Title: Pseudomonas putida pydP (PydP transporter, NCS1 nucleoside transporter family)

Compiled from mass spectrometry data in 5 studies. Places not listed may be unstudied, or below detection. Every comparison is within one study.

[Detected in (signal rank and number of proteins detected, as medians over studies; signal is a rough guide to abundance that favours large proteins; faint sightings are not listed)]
• cultured cells [no. 1100 of 2300 (4 studies, 450 to 1500)]

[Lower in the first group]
• L-malate added to D-alanine vs D-alanine alone — engineered Pseudomonas putida KT2440 strain grown in M9 minimal medium — 2.7× (n=3)
• isoprenol vs no isoprenol — Pseudomonas putida KT2440 strain HGL0640 cultured in M9 glucose medium — 3.3× (n=3)